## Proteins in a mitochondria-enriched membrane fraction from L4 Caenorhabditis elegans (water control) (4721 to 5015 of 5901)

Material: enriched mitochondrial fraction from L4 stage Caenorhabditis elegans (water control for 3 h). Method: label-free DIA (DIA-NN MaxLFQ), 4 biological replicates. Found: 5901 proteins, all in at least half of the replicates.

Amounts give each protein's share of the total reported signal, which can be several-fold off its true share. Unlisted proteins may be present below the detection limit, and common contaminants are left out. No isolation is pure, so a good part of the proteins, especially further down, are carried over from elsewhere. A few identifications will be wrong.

4721. T09B4.10 (RING-type E3 ubiquitin transferase); 7.1 ppm
4722. ced-6 (Cell death protein 6); 7.1 ppm
4723. K08F4.1 (AAA domain-containing protein); 7.1 ppm
4724. ptc-1 (Protein patched homolog 1); 7.1 ppm
4725. F43B10.2a (RNA polymerase II-associated factor 1 homolog); 7.1 ppm
4726. ipp-5 (Probable type I inositol 1,4,5-trisphosphate 5-phosphatase); 7.1 ppm
4727. C28C12.7a; 7.1 ppm
4728. C33F10.12 (Phosphate carrier protein, mitochondrial); 7.1 ppm
4729. mdt-28 (Coiled-coil domain-containing protein mdt-28); 7.1 ppm, seen in 3 of 4
4730. K11G12.6a (Lipase maturation factor); 7.1 ppm
4731. C35D10.6 (Aldo_ket_red domain-containing protein); 7.1 ppm
4732. pid-4 (Protein pid-4); 7.1 ppm
4733. twk-18 (TWiK family of potassium channels protein 18); 7.1 ppm
4734. C54C6.2 (Tubulin beta chain); 7.1 ppm, seen in 3 of 4
4735. F33G12.7; 7.1 ppm
4736. F33H2.5 (DNA polymerase epsilon catalytic subunit); 7.1 ppm
4737. fic-1 (Protein adenylyltransferase fic-1); 7.1 ppm
4738. C06A8.3 (DUF148 domain-containing protein); 7.1 ppm
4739. F28F5.6; 7.1 ppm
4740. lin-35 (Retinoblastoma-like protein homolog lin-35); 7 ppm
4741. C41G7.8; 7 ppm, seen in 3 of 4
4742. F40F9.5; 7 ppm
4743. Y47D3B.9a (BED-type domain-containing protein); 7 ppm
4744. unc-16 (JNK-interacting protein); 7 ppm
4745. mab-20 (Semaphorin-2A); 7 ppm
4746. cids-1 (CID domain-containing protein 1); 7 ppm
4747. C36A4.3 (Cytochrome P450 family); 7 ppm
4748. Y39A1A.5a; 7 ppm
4749. F14F3.2 (Arf-GAP domain-containing protein); 7 ppm
4750. T28A11.21 (F-box domain-containing protein); 7 ppm
4751. F22A3.2; 7 ppm
4752. C18F10.7a (Ankyrin_rpt-contain_dom domain-containing protein); 7 ppm
4753. Y75B8A.16a; 7 ppm
4754. W10C8.4a (GST C-terminal domain-containing protein); 6.9 ppm, seen in 3 of 4
4755. W01A11.6 (Molybdopterin molybdotransferase); 6.9 ppm
4756. ZK287.7; 6.9 ppm
4757. C47G2.4 (G-protein coupled receptor-associated protein LMBRD2); 6.9 ppm
4758. R53.7a; 6.9 ppm
4759. Y32F6A.3 (Poly(A) polymerase); 6.9 ppm
4760. F53C3.13d (acidPPc domain-containing protein); 6.9 ppm
4761. C01A2.5 (Replication termination factor 2); 6.9 ppm
4762. C15C7.2 (GRIP domain-containing protein); 6.9 ppm
4763. Y71H2AM.12; 6.9 ppm
4764. fbf-1 (Fem-3 mRNA-binding factor 1); 6.9 ppm
4765. F39C12.1 (zinc_ribbon_16 domain-containing protein); 6.9 ppm
4766. C24F3.4a (Glutamine-dependent NAD(+) synthetase); 6.9 ppm
4767. W05G11.3 (Col_cuticle_N domain-containing protein); 6.9 ppm
4768. F56C9.10a; 6.8 ppm
4769. tap-1 (TGF-beta-activated kinase 1 and MAP3K7-binding protein 1); 6.8 ppm
4770. saeg-2 (Suppressor of activated egl-4 protein 2); 6.8 ppm, seen in 3 of 4
4771. cyp-35d1 (Probable cytochrome P450 cyp-35D1); 6.8 ppm
4772. B0001.3a; 6.8 ppm
4773. C39E9.12 (SAP domain-containing protein); 6.8 ppm
4774. F17E5.2 (Probable calcium-binding mitochondrial carrier F17E5.2); 6.8 ppm
4775. Y45F10D.4 (NifU_N domain-containing protein); 6.8 ppm
4776. spe-4 (Presenilin spe-4); 6.8 ppm
4777. C27A7.5a (Asparaginase); 6.8 ppm
4778. C17H12.4 (COesterase domain-containing protein); 6.8 ppm
4779. R01B10.6 (Seipin); 6.8 ppm
4780. C18A11.3; 6.8 ppm
4781. F13E9.13 (Uncharacterized protein F13E9.13, mitochondrial); 6.8 ppm
4782. ark-1 (Ack-related non-receptor tyrosine kinase); 6.8 ppm
4783. ash-2 (Set1/Ash2 histone methyltransferase complex subunit ash-2); 6.8 ppm
4784. C26B2.1; 6.8 ppm
4785. T13F2.3a; 6.8 ppm
4786. T05B4.3; 6.8 ppm, seen in 2 of 4
4787. let-19 (Mediator of RNA polymerase II transcription subunit 13); 6.8 ppm
4788. F55A12.2c; 6.8 ppm
4789. W04B5.5 (Protein kinase domain-containing protein); 6.8 ppm
4790. T19D2.2 (TYR_PHOSPHATASE_2 domain-containing protein); 6.7 ppm
4791. C13F10.5 (SAYSvFN domain-containing protein); 6.7 ppm
4792. C16C8.18; 6.7 ppm, seen in 3 of 4
4793. F22B5.4; 6.7 ppm
4794. Y111B2A.14a (HUN domain-containing protein); 6.7 ppm
4795. F25H5.1c; 6.7 ppm
4796. pdxk-1 (Putative pyridoxal kinase); 6.7 ppm
4797. Y45F10B.13a; 6.7 ppm
4798. R144.6 (Transmembrane protein 144 homolog); 6.7 ppm, seen in 3 of 4
4799. F56D6.2 (C-type lectin domain-containing protein); 6.7 ppm
4800. C17E4.6 (Vacuolar protein sorting-associated protein 72 homolog); 6.7 ppm, seen in 3 of 4
4801. C26B9.1a; 6.7 ppm
4802. ZK54.1a (MFS domain-containing protein); 6.7 ppm
4803. Y47G6A.6 (Histone acetyltransferase); 6.7 ppm
4804. gex-3 (Membrane-associated protein gex-3); 6.7 ppm
4805. C45G3.3 (BPL\/LPL catalytic domain-containing protein); 6.7 ppm, seen in 3 of 4
4806. Y65B4A.2a (Pept_C1 domain-containing protein); 6.7 ppm
4807. F28G4.1 (Cytochrome P450 family); 6.7 ppm, seen in 3 of 4
4808. Y54E10BR.2; 6.7 ppm
4809. lfe-2 (Inositol-trisphosphate 3-kinase homolog); 6.7 ppm
4810. aak-1 (5'-AMP-activated protein kinase catalytic subunit alpha-1); 6.7 ppm
4811. W02B12.1 (Lipase_GDSL domain-containing protein); 6.7 ppm
4812. sax-3 (Protein sax-3); 6.6 ppm
4813. C52A10.1 (Carboxylic ester hydrolase); 6.6 ppm
4814. BE0003N10.2; 6.6 ppm, seen in 3 of 4
4815. Y69A2AR.1a; 6.6 ppm
4816. pid-1 (Protein pid-1); 6.6 ppm
4817. C24B9.3; 6.6 ppm
4818. T18H9.1a (Ground-like domain-containing protein); 6.6 ppm
4819. F57C7.2a (Sodium\/hydrogen exchanger); 6.6 ppm
4820. C10C6.1h (Non-specific serine\/threonine protein kinase); 6.6 ppm
4821. K07C11.7 (UPF0046 protein K07C11.7); 6.6 ppm
4822. C46H11.11a; 6.6 ppm
4823. C01H6.4 (Flavin-containing monooxygenase); 6.6 ppm
4824. F07H5.10 (Decapping nuclease); 6.5 ppm
4825. F13B12.1 (IWS1-like protein); 6.5 ppm
4826. F13A7.11; 6.5 ppm, seen in 3 of 4
4827. C55A6.4; 6.5 ppm
4828. F46H5.4; 6.5 ppm, seen in 3 of 4
4829. Y105E8A.4; 6.5 ppm
4830. ajm-1 (Apical junction molecule ajm-1); 6.5 ppm
4831. C37H5.13a; 6.5 ppm
4832. F10G7.10 (E3 ubiquitin-protein ligase); 6.5 ppm
4833. lit-1 (Serine/threonine kinase NLK); 6.5 ppm
4834. K11D12.7 (BPTI\/Kunitz inhibitor domain-containing protein); 6.5 ppm, seen in 3 of 4
4835. B0496.3a (Protein kinase domain-containing protein); 6.5 ppm
4836. F23B12.4a; 6.5 ppm
4837. M03C11.4 (Histone acetyltransferase type B catalytic subunit); 6.5 ppm
4838. pct-1 (Cyclin-dependent kinase 17); 6.5 ppm
4839. F13C5.6a; 6.5 ppm
4840. R09H10.4 (SSD domain-containing protein); 6.5 ppm
4841. Y49E10.18 (Lipase_3 domain-containing protein); 6.5 ppm
4842. ptp-3 (Tyrosine-protein phosphatase Lar-like); 6.5 ppm
4843. Y50D7A.3a (Phosphorylase kinase); 6.4 ppm
4844. ndx-7 (Putative nudix hydrolase 7); 6.4 ppm
4845. Y106G6H.14 (SH3 domain-containing protein); 6.4 ppm, seen in 3 of 4
4846. K08E7.5a; 6.4 ppm
4847. T28H11.8; 6.4 ppm
4848. F10G7.9a (C3H1-type domain-containing protein); 6.4 ppm
4849. nop-1 (Pseudocleavage protein nop-1); 6.4 ppm
4850. Y39A1A.11a; 6.4 ppm
4851. T04G9.4 (L-aminoadipate-semialdehyde dehydrogenase-phosphopantetheinyl transferase); 6.4 ppm, seen in 3 of 4
4852. F35G12.1a; 6.4 ppm
4853. ldb-1 (LIM domain-binding protein 1); 6.4 ppm, seen in 3 of 4
4854. K07A1.17; 6.4 ppm
4855. T07F10.1a (Aminopeptidase); 6.4 ppm
4856. T07E3.3; 6.3 ppm, seen in 3 of 4
4857. lem-4 (Ankyrin repeat and LEM domain-containing protein 2 homolog); 6.3 ppm
4858. K02F3.3; 6.3 ppm, seen in 3 of 4
4859. cyy-1 (Cyclin-Y); 6.3 ppm
4860. C55C3.5; 6.3 ppm
4861. K08D8.4a (CUB domain-containing protein); 6.3 ppm
4862. K08D8.5 (CUB_2 domain-containing protein); 6.3 ppm
4863. nas-9 (Zinc metalloproteinase nas-9); 6.3 ppm
4864. dapk-1 (Death-associated protein kinase dapk-1); 6.3 ppm
4865. efk-1 (Eukaryotic elongation factor 2 kinase); 6.3 ppm
4866. Y71H2AM.15a (AIP3 domain-containing protein); 6.3 ppm, seen in 3 of 4
4867. C49A9.3; 6.3 ppm
4868. cyn-11 (Peptidyl-prolyl cis-trans isomerase 11); 6.3 ppm
4869. F59E12.11 (BLOC-1-related complex subunit 5); 6.3 ppm, seen in 3 of 4
4870. tif-1A (RNA polymerase I-specific transcription initiation factor tif-1A); 6.3 ppm
4871. B0280.7 (Uncharacterized protein B0280.7); 6.3 ppm
4872. ZK355.2a; 6.3 ppm, seen in 2 of 4
4873. F42G2.8 (F-box domain-containing protein); 6.2 ppm, seen in 3 of 4
4874. osm-11 (Notch ligand osm-11); 6.2 ppm
4875. Y39D8C.1; 6.2 ppm
4876. F26G1.1 (VPS35 endosomal protein sorting factor-like); 6.2 ppm
4877. vab-1 (Ephrin receptor 1); 6.2 ppm
4878. C15C6.3; 6.2 ppm
4879. F10C1.9a; 6.2 ppm
4880. Y47A7.2; 6.2 ppm
4881. T12B3.2 (MFS domain-containing protein); 6.2 ppm
4882. btb-14 (BTB/POZ domain-containing protein Y57A10B.3); 6.2 ppm, seen in 3 of 4
4883. C05C10.2 (Uncharacterized ATP-dependent helicase C05C10.2); 6.2 ppm
4884. F53B2.8; 6.2 ppm, seen in 3 of 4
4885. T04B2.5 (PNPLA domain-containing protein); 6.2 ppm
4886. ZK795.1 (Kinase); 6.2 ppm
4887. F47C12.4 (C-type lectin domain-containing protein); 6.2 ppm
4888. F43G9.12a (GCFC domain-containing protein); 6.2 ppm
4889. M02F4.7; 6.2 ppm
4890. F54D11.4; 6.2 ppm
4891. B0205.8 (TFG domain-containing protein); 6.2 ppm
4892. F37B1.1; 6.2 ppm, seen in 3 of 4
4893. hcp-6 (Condensin-2 complex subunit hcp-6); 6.2 ppm
4894. Y48G9A.9a (Tyrosine-protein phosphatase); 6.2 ppm
4895. F47B10.5; 6.2 ppm
4896. mfap-1 (Microfibrillar-associated protein 1); 6.2 ppm
4897. T04A11.1; 6.2 ppm
4898. F01G10.9; 6.1 ppm
4899. gei-13 (Gex-3-interacting protein 13); 6.1 ppm
4900. xnp-1 (Transcriptional regulator ATRX homolog); 6.1 ppm, seen in 3 of 4
4901. K07H8.9 (KH domain-containing protein); 6.1 ppm
4902. H06O01.2 (DNA helicase); 6.1 ppm
4903. F46B3.5; 6.1 ppm, seen in 3 of 4
4904. T21B6.2; 6.1 ppm
4905. F42E11.1a; 6.1 ppm
4906. C16C8.2; 6.1 ppm
4907. F18G5.2a; 6.1 ppm
4908. taf-4 (Transcription initiation factor TFIID subunit 4); 6.1 ppm
4909. F52F12.4; 6.1 ppm
4910. hmg-4 (FACT complex subunit SSRP1-A); 6.1 ppm
4911. C46A5.6; 6.1 ppm
4912. K12H6.1; 6.1 ppm
4913. ncr-1 (NPC intracellular cholesterol transporter 1 homolog 1); 6.1 ppm
4914. Y37D8A.23a; 6.1 ppm
4915. wdr-20 (WD repeat-containing protein 20 homolog); 6.1 ppm
4916. unc-37 (Transcription factor unc-37); 6.1 ppm, seen in 3 of 4
4917. mig-5 (Segment polarity protein dishevelled homolog mig-5); 6.1 ppm
4918. F56D12.6a; 6.1 ppm, seen in 3 of 4
4919. Y73E7A.8; 6.1 ppm
4920. mel-28 (Protein mel-28); 6 ppm
4921. C36B1.12a; 6 ppm
4922. mdt-19 (Mediator of RNA polymerase II transcription subunit 19); 6 ppm
4923. T27A10.3a; 6 ppm
4924. Y46G5A.29; 6 ppm, seen in 3 of 4
4925. F10E9.5 (Uncharacterized protein F10E9.5); 6 ppm
4926. cbp-1 (Protein cbp-1); 6 ppm
4927. C14C11.6; 6 ppm
4928. dpf-1 (Dipeptidyl peptidase family member 1); 6 ppm
4929. F41G3.14 (Ribosomal RNA-processing protein 43); 6 ppm
4930. W10G11.20; 6 ppm
4931. C50F4.16 (Nudix hydrolase domain-containing protein); 6 ppm, seen in 3 of 4
4932. C36E8.3; 6 ppm
4933. F45G2.7; 6 ppm, seen in 3 of 4
4934. F27D4.6b; 6 ppm
4935. C40D2.2; 6 ppm
4936. T08A11.1 (DEP domain-containing protein); 6 ppm
4937. F09A5.4a; 6 ppm
4938. prx-10 (Peroxisome biogenesis factor 10); 6 ppm
4939. Y32F6B.3; 6 ppm
4940. cdc-14 (Tyrosine-protein phosphatase cdc-14); 6 ppm
4941. R06C1.3a (Wiskott-Aldrich syndrome protein family member); 5.9 ppm
4942. Y48G1C.4a (CDP-diacylglycerol--glycerol-3-phosphate 3-phosphatidyltransferase); 5.9 ppm, seen in 2 of 4
4943. glo-4 (X-linked retinitis pigmentosa GTPase regulator homolog); 5.9 ppm, seen in 3 of 4
4944. Y43F8B.3a; 5.9 ppm, seen in 3 of 4
4945. dlc-2 (Probable dynein light chain 2, cytoplasmic); 5.9 ppm, seen in 3 of 4
4946. cyn-10 (Peptidyl-prolyl cis-trans isomerase 10); 5.9 ppm
4947. figl-1 (Fidgetin-like protein 1); 5.9 ppm
4948. F55F8.9a; 5.9 ppm
4949. pole-2 (Probable DNA polymerase epsilon subunit 2); 5.9 ppm
4950. F39H12.4; 5.9 ppm
4951. C14A6.6; 5.9 ppm
4952. R144.13 (Polyketide_cyc domain-containing protein); 5.9 ppm, seen in 3 of 4
4953. C42D4.2 (COesterase domain-containing protein); 5.9 ppm
4954. T23B12.1 (PHD-type domain-containing protein); 5.9 ppm
4955. sqv-8 (Galactosylgalactosylxylosylprotein 3-beta-glucuronosyltransferase sqv-8); 5.9 ppm
4956. C30F12.5a; 5.9 ppm
4957. ctc-1 (Cytochrome c oxidase subunit 1); 5.9 ppm
4958. vps-41 (Vacuolar protein sorting-associated protein 41 homolog); 5.9 ppm
4959. C45B2.6 (Phospholipase A(2)); 5.8 ppm
4960. F25E2.3; 5.8 ppm, seen in 3 of 4
4961. C49A9.5; 5.8 ppm
4962. F22F7.5a (Choline kinase B4); 5.8 ppm
4963. C39E6.1; 5.8 ppm
4964. C49G7.8 (Cytochrome P450 family); 5.8 ppm
4965. T28F3.8; 5.8 ppm
4966. F57C9.5 (HORMA domain-containing protein); 5.8 ppm
4967. edg-1 (Protein edg-1); 5.8 ppm
4968. K08E3.10; 5.8 ppm
4969. tin-13 (Mitochondrial import inner membrane translocase subunit tim-13); 5.7 ppm
4970. F41E6.9; 5.7 ppm
4971. T04C4.1a; 5.7 ppm
4972. R04F11.3 (DNA polymerase delta subunit 3); 5.7 ppm
4973. F56F11.2; 5.7 ppm, seen in 3 of 4
4974. C17H11.2; 5.7 ppm
4975. Y6B3B.4 (SCAPER_N domain-containing protein); 5.7 ppm
4976. F45E12.2a (B-related factor 1); 5.7 ppm
4977. F56F10.4 (LLGL domain-containing protein); 5.7 ppm
4978. M01F1.9; 5.7 ppm
4979. mdt-10 (Mediator of RNA polymerase II transcription subunit 10); 5.7 ppm
4980. C43E11.10 (Cell division control protein); 5.7 ppm
4981. F58H1.3 (Enolase-phosphatase E1); 5.7 ppm
4982. ZK1321.4a (PDZ domain-containing protein); 5.7 ppm
4983. rbbp-5 (Retinoblastoma-binding protein homolog 5); 5.7 ppm
4984. bath-40 (BTB and MATH domain-containing protein 40); 5.7 ppm
4985. allo-1 (Allophagy receptor allo-1); 5.7 ppm
4986. ZC15.7 (ANK_REP_REGION domain-containing protein); 5.7 ppm
4987. glb-1 (Globin-like protein); 5.7 ppm
4988. C34F6.7; 5.7 ppm, seen in 3 of 4
4989. R11D1.10a (FYVE-type domain-containing protein); 5.7 ppm
4990. pig-1 (Maternal embryonic leucine zipper kinase); 5.7 ppm
4991. T25B9.1 (Aminotran_1_2 domain-containing protein); 5.6 ppm
4992. F30A10.2; 5.6 ppm
4993. T28B4.1a (F-box domain-containing protein); 5.6 ppm
4994. dph-1 (2-(3-amino-3-carboxypropyl)histidine synthase subunit 1); 5.6 ppm
4995. F49E12.10 (Fatty acid hydroxylase domain-containing protein); 5.6 ppm
4996. ZK652.10 (ApaG domain-containing protein); 5.6 ppm
4997. F09E5.8 (Pyridoxal phosphate homeostasis protein); 5.6 ppm
4998. Y48B6A.6a; 5.6 ppm
4999. Y38F1A.2 (E3 ubiquitin-protein ligase RNF170); 5.6 ppm
5000. F42H10.6 (Putative esterase F42H10.6); 5.6 ppm
5001. hira-1 (Protein HIRA); 5.6 ppm
5002. taf-1 (Transcription initiation factor TFIID subunit 1); 5.6 ppm
5003. snu-23 (Putative zinc finger matrin-type protein snu-23); 5.6 ppm
5004. rol-8 (Cuticle collagen 6); 5.6 ppm
5005. T07F12.1 (Steroid-phosphate phosphatase); 5.6 ppm
5006. C31E10.6 (Coiled-coil domain-containing protein 93); 5.6 ppm
5007. F21F8.4 (Peptidase A1 domain-containing protein); 5.6 ppm
5008. C53A5.13a (Fibronectin type-III domain-containing protein); 5.6 ppm
5009. rde-10 (RNA interference defective protein 10); 5.6 ppm
5010. F49C5.11b (DUF281 domain-containing protein); 5.6 ppm, seen in 2 of 4
5011. Y82E9BL.15 (F-box domain-containing protein); 5.6 ppm
5012. W09B6.4a; 5.6 ppm
5013. ZK1193.2a (VWFA domain-containing protein); 5.5 ppm, seen in 2 of 4
5014. Y54E5A.6 (DRBM domain-containing protein); 5.5 ppm
5015. Y18H1A.12a; 5.5 ppm